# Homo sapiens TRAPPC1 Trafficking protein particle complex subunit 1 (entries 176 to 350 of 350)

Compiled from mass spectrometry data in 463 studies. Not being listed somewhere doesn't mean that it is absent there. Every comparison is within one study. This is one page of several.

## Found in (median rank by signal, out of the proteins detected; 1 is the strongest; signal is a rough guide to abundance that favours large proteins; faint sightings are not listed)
  substantia nigra	#3000 of 5000 (2 studies, 2600 to 3500)
  cardiac fibroblasts	#2700 of 3900 (1 study)
  NCI-H1975 cells	#3800 of 7900 (1 study)
  kidney tubular epithelial cells	#4100 of 9200 (1 study)
  Huh7 cells	#3900 of 8200 (5 studies, 840 to 5600)
  stem cell-derived cerebral organoids	#3200 of 5600 (1 study)
  MIA PaCa-2 cells	#3500 of 6500 (4 studies, 2400 to 4000)
  HAP1 cells	#3600 of 7100 (9 studies, middle half 2900 to 3900)
  fibroblasts	#3400 of 6100 (2 studies, 2100 to 4600)
  granulosa cells	#3300 of 5700 (1 study)
  K562 cells	#3600 of 7000 (13 studies, middle half 2500 to 3900)
  OVCAR-3 cells	#4000 of 8700 (2 studies, 4000 to 4100)
  iPSC-derived astrocytes	#3600 of 6900 (3 studies, 3400 to 4600)
  HPAF-II cells	#3100 of 4900 (1 study)
  kidney cortex	#3400 of 6200 (1 study)
  SK-N-BE(2)-C cells	#3000 of 4700 (1 study)
  SW620 cells	#3700 of 7200 (2 studies, 3200 to 4300)
  aortic smooth muscle cells	#3200 of 5300 (1 study)
  VCaP cells	#3500 of 6300 (2 studies, 3300 to 3700)
  myocardium	#3400 of 6000 (1 study)
  liver	#3200 of 5500 (2 studies)
  cerebral organoids	#3700 of 7200 (4 studies, 3100 to 4600)
  TT cells	#4000 of 8100 (1 study)
  SUM159PT cells	#3400 of 6000 (2 studies, 2600 to 4300)
  occipital artery	#2900 of 4200 (1 study)
  induced hepatocytes	#3400 of 5900 (1 study)
  dermal fibroblasts	#3400 of 5900 (5 studies, 2100 to 4000)
  MDA-MB-231 cells	#3700 of 6700 (8 studies, middle half 2500 to 4700)
  SH-SY5Y cells	#3900 of 7500 (9 studies, middle half 3300 to 5100)
  SK-MEL-2 cells	#4000 of 8000 (1 study)
  SNU-423 cells	#3700 of 6600 (1 study)
  articular chondrocytes	#3800 of 7200 (1 study)
  interventricular septum	#3300 of 5400 (1 study)
  bronchial epithelial cells (Homo sapiens with Severe acute respiratory syndrome coronavirus 2)	#3300 of 5400 (1 study)
  Merkel cell carcinoma xenograft tumor (Homo sapiens with Mus musculus)	#4700 of 11000 (1 study)
  BLM cells	#4000 of 7700 (1 study)
  cortical organoids	#3400 of 5500 (2 studies)
  KM12 cells	#3700 of 6700 (1 study)
  Caco-2 cells	#3900 of 7400 (1 study)
  THP-1 cells	#3600 of 6100 (6 studies, 1800 to 4000)
  SCaBER cells	#3400 of 5400 (1 study)
  Caco-2 cells (Homo sapiens with Severe acute respiratory syndrome coronavirus 2)	#4000 of 7400 (1 study)
  BT-20 cells	#3600 of 6000 (2 studies, 2100 to 5000)
  colon mucosa	#3200 of 4900 (1 study)
  PSN1 cells	#4400 of 8900 (1 study)
  BT-549 cells	#4000 of 7200 (2 studies, 3300 to 4600)
  HT-1080 cells	#4200 of 8200 (3 studies, 2600 to 5100)
  A673 cells	#3600 of 5900 (2 studies, 3100 to 4100)
  ovarian tumor	#4100 of 7700 (2 studies, 3900 to 4400)
  CD4+ T cells	#4100 of 7700 (2 studies, 3200 to 5100)
  dermal microvascular endothelial cells	#3900 of 6700 (2 studies, 3800 to 3900)
  dentate gyrus	#3300 of 4900 (1 study)
  microglia	#4000 of 7200 (1 study)
  LPS141 cells	#4300 of 8200 (1 study)
  hepatic stellate cells	#3800 of 6400 (1 study)
  bronchial epithelial cells (Homo sapiens with Severe acute respiratory syndrome-related coronavirus)	#3500 of 5400 (1 study)
  MRC-5 cells	#3700 of 5900 (1 study)
  Hep3B2.1-7 cells	#3900 of 6600 (1 study)
  colon cancer cells	#3800 of 6100 (1 study)
  MRC-5 cells (Homo sapiens with Simian adenovirus Y25 with Severe acute respiratory syndrome coronavirus 2)	#3700 of 5900 (1 study)
  D283 Med cells	#4700 of 9600 (1 study)
  colon goblet cells	#4000 of 6800 (1 study)
  HEL cells	#3600 of 5500 (1 study)
  MDA-MB-468 cells	#4500 of 8800 (2 studies, 3800 to 5200)
  HMC3 cells	#4400 of 8200 (1 study)
  SK-MEL-147 cells	#4300 of 8000 (1 study)
  WM239A cells	#4100 of 7200 (1 study)
  vertebra	#3700 of 5700 (1 study)
  TEX cells	#4000 of 6800 (1 study)
  cholangiocytes	#4200 of 7500 (1 study)
  293T cells (Homo sapiens with Severe acute respiratory syndrome coronavirus 2)	#4300 of 7600 (1 study)
  pericytes	#4000 of 6500 (1 study)
  KM12C cells	#4000 of 6800 (1 study)
  bronchial epithelial cells	#3700 of 5500 (1 study)
  hippocampal graft (Homo sapiens with Mus musculus)	#4300 of 7600 (1 study)
  KM12L4a cells	#3700 of 5600 (1 study)
  A549 cells (Homo sapiens with Influenza A virus)	#4700 of 8800 (2 studies, 3800 to 5500)
  embryoid bodies	#4800 of 9500 (1 study)
  A549-ACE2 cells	#3900 of 6300 (1 study)
  SW1463 cells	#4600 of 8600 (1 study)
  prefrontal cortex	#4600 of 8500 (1 study)
  293T cells	#4400 of 7600 (1 study)
  LS1034 cells	#4400 of 7900 (1 study)
  KM12SM cells	#4100 of 6700 (1 study)
  LS174T cells	#3900 of 6000 (1 study)
  Calu-3 cells	#4400 of 7400 (2 studies, 3900 to 4800)
  Panc 10.05 cells	#3700 of 5500 (1 study)
  transplanted colon organoids	#4200 of 6700 (1 study)
  Flp-In T-REx 293 cells	#4600 of 8300 (1 study)
  pancreatic cancer cells	#4000 of 6300 (1 study)
  PEO1 cells	#4000 of 6300 (1 study)
  A431 cells	#4500 of 7900 (3 studies, 3000 to 5500)
  liver sinusoidal endothelial cells	#4200 of 6800 (1 study)
  embryonic stem cells	#4600 of 8100 (4 studies, 2700 to 5600)
  EBC-1 cells	#4300 of 7100 (1 study)
  pancreatic tumor	#4700 of 8200 (2 studies, 3800 to 5500)
  cultured adipocytes	#4000 of 6000 (1 study)
  liver metastasis	#4400 of 7000 (1 study)
  A549-ACE2 cells (Homo sapiens with Severe acute respiratory syndrome coronavirus 2)	#4100 of 6300 (1 study)
  OVCAR-8 cells	#4100 of 6000 (1 study)
  OECM-1 cells	#4300 of 6700 (1 study)
  NCI-H1568 cells	#4500 of 7200 (1 study)
  cardiac organoids	#4300 of 6600 (1 study)
  HPAC cells	#4200 of 6100 (1 study)
  H460 cells	#4400 of 6500 (1 study)
  A549-hACE2 cells	#4400 of 6700 (1 study)
  A-498 cells	#4600 of 7400 (1 study)
  pericytes (Homo sapiens with Human immunodeficiency virus 1 with Severe acute respiratory syndrome coronavirus 2)	#4400 of 6500 (1 study)
  midbrain organoids	#4300 of 6300 (1 study)
  iPSC-derived retinal pigment epithelium	#4800 of 7600 (1 study)
  bone marrow mesenchymal stem cells	#4600 of 7100 (1 study)
  mesangial cells	#4600 of 6800 (1 study)
  gastric cancer cell lines	#4800 of 7500 (1 study)
  A549-hACE2 cells (Homo sapiens with Severe acute respiratory syndrome coronavirus 2)	#4600 of 6700 (1 study)
  pericytes (Homo sapiens with Severe acute respiratory syndrome coronavirus 2)	#4500 of 6500 (1 study)
  T-REx-293 cells	#5300 of 8900 (1 study)
  Huh7 cells (Homo sapiens with Severe acute respiratory syndrome coronavirus 2)	#4900 of 7600 (1 study)
  SK-MEL-28 cells	#5900 of 11000 (1 study)
  OV231 cells	#4800 of 7200 (1 study)
  LS180 cells	#6000 of 11000 (1 study)
  colon organoids	#5000 of 7500 (1 study)
  MEL202 R625G-DEG cells	#5200 of 7900 (1 study)
  iPSC-derived astrocytes (Homo sapiens with JC polyomavirus)	#5100 of 7600 (1 study)
  glioma stem cells	#5400 of 8500 (2 studies, 4300 to 6600)
  neural stem cells	#5500 of 8400 (2 studies, 4400 to 6600)
  NALM-6 cells	#5400 of 8100 (1 study)
  1321N1 cells	#6300 of 11000 (1 study)
  head and neck squamous cell carcinoma tumor	#5800 of 9200 (1 study)
  foreskin fibroblasts	#5800 of 9000 (1 study)
  KYSE-270 cells	#5700 of 8300 (1 study)

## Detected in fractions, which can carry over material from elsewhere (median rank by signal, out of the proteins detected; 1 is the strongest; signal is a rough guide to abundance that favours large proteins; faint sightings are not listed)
  IMR-90 cells, soluble fraction	#690 of 7100 (1 study)
  engineered vascular tissue, ECM-enriched extract (guanidine)	#2000 of 7800 (1 study)
  engineered vascular tissue, soluble extract	#2400 of 8100 (1 study)

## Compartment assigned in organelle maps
  cytosol, including cytoskeleton (UniProt gives Golgi and endoplasmic reticulum)	HCC827 cells, NCI-H322 cells, U251 cells
  cytosol (UniProt gives Golgi and endoplasmic reticulum)	NCI-H2009 cells, SGBS preadipocytes

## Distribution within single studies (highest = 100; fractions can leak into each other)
  COR-L24 cells 100, TT cells 90, KYSE-270 cells 28, SU.86.86 cells 23
  Jurkat cells 100, HEK293T cells 73, SK-N-AS cells 58, CAL-33 cells 46
  pelvis 100, vertebra 42, skull 36
  PLC/PRF/5 cells 100, HepG2 cells 99, SNU-182 cells 84, HuH-6 cells 78, down to Huh7 cells 26
  MIA PaCa-2 cells 100, PANC-1 cells 67, SW1990 cells 53, Panc 10.05 cells 37, down to AsPC-1 cells 23

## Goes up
  22Rv1 prostate cancer cells vs benign RWPE-1 cells, both in MEM — human 22Rv1 prostate cancer cells vs human RWPE-1 benign prostate epithelial cells — 2× (n=3)
  osteogenic induction for 14 days vs growth medium (day 0), mock control cells — human ASC/TERT1 adipose-derived mesenchymal stem cells carrying an empty vector — 1.6× (n=3)
  SARS-CoV-2 infection (24 h) vs mock — human Calu-3 cells — 1.3× (n=3)
  cortical organoids (IDMA medium) vs undifferentiated iPSCs — 10-week cortical organoids differentiated from human induced pluripotent stem cells vs human induced pluripotent stem cells (UCLiOO017-A-1 line) — 2.5× (n=3)
  cortical organoids (BrainPhys medium) vs undifferentiated iPSCs — 10-week cortical organoids differentiated from human induced pluripotent stem cells vs human induced pluripotent stem cells (UCLiOO017-A-1 line) — 1.9× (n=3)
  heat shock vs control — crude chromatin fraction of human HEK293 cells — 3.7× (n=3)
  heat shock followed by recovery vs control — crude chromatin fraction of human HEK293 cells — 3.8× (n=3)
  MG132 vs DMSO in cysteine-free medium — human HEK293T cells — 1.7× (n=4)
  day 7 of neuronal induction vs undifferentiated iPSCs — human iPSC-derived cells carrying doxycycline-inducible NGN2, cultured feeder-free — 2.1× (n=3)
  day 14 of neuronal induction vs undifferentiated iPSCs — human iPSC-derived cells carrying doxycycline-inducible NGN2, cultured feeder-free — 1.8× (n=3)
  palbociclib (7 days) vs DMSO, in serum-containing medium — human MDA-MB-231 breast cancer cells — 1.3× (n=2)
  formalin-fixed paraffin-embedded vs fresh frozen preservation — WHO grade I meningioma tumour tissue from patients — 1.8× (n=8)
  ONECUT2 induction with doxycycline vs uninduced — human NCI-H510 small cell lung cancer cells with doxycycline-inducible ONECUT2 — 1.6× (n=4)
  day 59 duct-like organoids vs day 13 pancreatic progenitors — pancreatic cells differentiated in vitro from human embryonic stem cell line HUES8 — 3.4× (n=3)
  PC3 prostate cancer cells vs benign RWPE-1 cells, both in MEM — human PC3 prostate cancer cells vs human RWPE-1 benign prostate epithelial cells — 1.5× (n=3)
  FT671 vs DMSO, undifferentiated — human SH-SY5Y neuroblastoma cells — 1.7× (n=3)
  retinoic acid then retinoic acid plus TPA in 3% FBS for 6 days vs undifferentiated — human SH-SY5Y neuroblastoma cells — 1.5× (n=3)
  periprosthetic joint infection vs non-infectious arthroplasty failure — sonicate fluid from arthroplasty components removed at revision surgery from people — 2.4× (n=24)
  PMA-differentiated M0 macrophages vs undifferentiated THP-1 monocytes — PMA-differentiated human THP-1 macrophages vs human THP-1 cells — 1.7× (n=3)
  2% DMSO vs N2B27 medium without DMSO — human naive pluripotent stem cells differentiated in 2D culture toward trophectoderm — 1.6×

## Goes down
  CR-1-31-B (10 nM, 36 h) vs DMSO — human A375 melanoma cells — 1.5× (n=4)
  CR-1-31-B (10 nM, 36 h) vs DMSO — BRAF-inhibitor-resistant human A375R melanoma cells selected with PLX4032 — 1.6× (n=4)
  CB039 (24 h) vs DMSO — human HCT-116 colon cancer cells — 1.6× (n=4)
  indisulam (24 h) vs DMSO — human HCT116 cells — 2.2× (n=6)
  hypoxia (1% O2, 1 week) vs normoxia (21% O2) — human HEK293 wild-type cells — 1.7× (n=3)
  Torin2 (24 h) vs DMSO — human HMC3 microglial cells — 1.7× (n=3)
  compound T (48 h) vs DMSO — human LNCaP cells — 2× (n=3)
  chronic vs acute stimulation at day 8 — in vitro stimulated primary human T cells — 2.1× (n=3)
  H2O2 (60 min) vs untreated — chromatin fraction of human U2OS cells — 1.7× (n=4)

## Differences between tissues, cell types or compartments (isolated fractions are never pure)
  primary adipocytes vs stromal vascular fraction — Homo sapiens — 1.5× higher (n=7)
  nucleus vs cytosol, resting cells — Homo sapiens CD4+ T cells — 3× lower (n=3)
  membrane/organelle fraction vs cytosol, resting cells — Homo sapiens CD4+ T cells — 2.5× lower (n=3)
  HCT116 vs HCT15 cells, both with BSA vehicle — Homo sapiens — 1.6× lower (n=6)
  HepG2 cells vs PH5CH hepatocytes — Homo sapiens — 2.3× higher (n=3)
  skull vs pelvis — Homo sapiens — 2.8× lower (n=15)